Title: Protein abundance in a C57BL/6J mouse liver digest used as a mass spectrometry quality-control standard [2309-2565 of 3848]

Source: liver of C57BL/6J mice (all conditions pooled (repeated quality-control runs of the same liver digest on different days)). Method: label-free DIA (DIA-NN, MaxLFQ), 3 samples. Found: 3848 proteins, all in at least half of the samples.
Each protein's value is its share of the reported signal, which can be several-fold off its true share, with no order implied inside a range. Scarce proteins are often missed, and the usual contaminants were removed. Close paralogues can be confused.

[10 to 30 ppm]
Abcb10
Abcg8
Abhd12
Acbd3
Acot8
Actl6a
Add1
Agfg2
Agmo
Ago2
Aifm2
Aip
Akap1
Ankfy1
Anxa1
Arfgef2
Arhgdib
Arrb1
Arsb
Aspa
Asrgl1
Atp6v0a1
Atxn2l
Aup1
Babam2
Baiap2
Baiap2l1
Bccip
Bco2
Bnip1
Cadm1
Cask
Cast
Ccar2
Ccdc124
Ccdc22
Chkb
Chmp4b
Clns1a
Cmpk2
Coro1a
Cpsf6
Cr1l
Crip2
Ctnnbl1
Cul3
Cyp20a1
Cyp8b1
Dctn4
Ddx21
Ddx46
Denr
Dhrs3
Dmd
Dnajb12
Dnajc19
Dpt
Dpysl3
Dsc2
Dtx3l
Dtymk
Dync1li1
Dynlrb1
Ece1
Efl1
Elac2
Emc10
Epb41l2
Exosc6
F10
Fam98b
Fcgrt
Fermt3
Fetub
Flii
Fndc3a
Fnta
Fth1
Fuom
Fxr1
Gak
Gas2
Gfm2
Gfpt1
Gltpd2
Gns
Grb7
Gsn
Gvin1
H1-2
Hbs1l
Hccs
Herc4
Hgsnat
Hmga1
Hmgb2
Hmgb3
Hnrnpll
Hspa13
Htatsf1
Huwe1
Iba57
Igkc
Inpp1
Ipo4
Ipo5
Ist1
Kctd12
Kdsr
Khdrbs1
Kif5b
Klkb1
Lamtor2
Lancl1
Lcat
Lgals8
Lsm12
Lyn
Mcat
Mecp2
Metap2
Mfn1
Mlst8
Mocos
Mov10
Mpp1
Mrpl11
Mrpl15
Mrpl19
Mrpl24
Mrpl3
Mrpl39
Mrpl4
Mrpl47
Mrpl53
Mrpl55
Mrps25
Mrps26
Mrps33
Mrps5
Mrps6
Naa50
Nap1l1
Nckap1
Ndrg1
Necap1
Nmral1
Npl
Nploc4
Numa1
Nup155
Nup93
Odr4
Oxnad1
Paip1
Pank1
Pcmt1
Pcmtd1
Pcna
Pdcd10
Pex16
Pex3
Pfdn6
Pgp
Pigs
Pir
Plscr1
Pml
Pnpla8
Polr2a
Polr2b
Ppif
Ppig
Ppm1f
Ppox
Ppp2r5a
Ppp4c
Ppp6c
Prkag1
Proc
Prxl2b
Ptbp3
Ptpmt1
Pts
Puf60
Q9CYS6 Uncharacterized protein C2orf72 homolog
Rab43
Rab5b
Ranbp2
Rangap1
Rbks
Rexo2
Rfk
Rmc1
Rnf114
Rpl22l1
Rprd1b
S100a6
Sae1
Safb
Sco2
Sel1l
Serhl
Sf3a2
Sf3b6
Sirt2
Skic8
Smarcc2
Smc1a
Smu1
Spag9
Sphk2
St3gal5
Stab1
Stab2
Stat5b
Stau1
Stom
Stxbp3
Sult1c2
Tango2
Tap2
Tapt1
Tars2
Tbc1d17
Tgfbi
Thoc5
Thop1
Tia1
Timm10
Timmdc1
Tlcd4
Tln2
Tmem126a
Tnpo3
Tns2
Tom1
Tomm34
Tra2a
Trappc2l
Trappc5
Trim25
Trnt1
Tsg101
U2surp
Uba6
Ube4a
Ubtf
Uros
Vbp1
Wasf2
Washc4
Xpnpep3
Xpo7
Yme1l1
Zc3hav1
Zfyve1